Pimreg, PICALM interacting mitotic regulator like 1, Rattus norvegicus

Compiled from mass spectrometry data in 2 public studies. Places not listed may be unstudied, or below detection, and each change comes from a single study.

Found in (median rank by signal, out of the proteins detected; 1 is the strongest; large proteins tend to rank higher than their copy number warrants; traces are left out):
heart primordium  #4000 of 7200 (1 study)
INS-1E cells  #6300 of 10000 (1 study)

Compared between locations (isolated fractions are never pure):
Rattus norvegicus INS-1E cells; nucleus vs total lysate: 2.3× higher (n=3)